Title: Anti-SOA versus control IgG immunoprecipitation from male Anopheles gambiae pupal nuclear extracts

SOA (sex chromosome activation) is a DNA-binding protein made only in male Anopheles gambiae mosquitoes. It binds the promoters of active X-linked genes and raises their expression, so that one male X matches the output of the two female X chromosomes. In this experiment, nuclei from sex-separated male pupae were extracted in high-salt buffer (600 mM NaCl), and the extract was precipitated with a polyclonal anti-SOA antibody or with control rabbit IgG to test whether the antibody captures its target.

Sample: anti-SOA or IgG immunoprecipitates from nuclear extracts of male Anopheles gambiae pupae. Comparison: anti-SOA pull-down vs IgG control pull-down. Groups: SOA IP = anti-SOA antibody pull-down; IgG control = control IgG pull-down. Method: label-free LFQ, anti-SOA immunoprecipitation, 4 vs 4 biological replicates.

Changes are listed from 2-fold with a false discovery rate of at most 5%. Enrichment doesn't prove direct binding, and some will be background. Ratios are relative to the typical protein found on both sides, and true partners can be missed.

Of 140 proteins compared, 1 was enriched.

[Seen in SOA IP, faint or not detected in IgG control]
{"Id": "AGAP005748-PA.1", "Replicates detected": "4/4"}

AGAP005748, the gene annotated as SOA, was detected only in the anti-SOA precipitates, which shows that the antibody recovers its intended target. The extraction was designed to validate the antibody, and the high-salt conditions are likely to strip weaker binding partners, so this experiment says little about which proteins SOA associates with in the nucleus.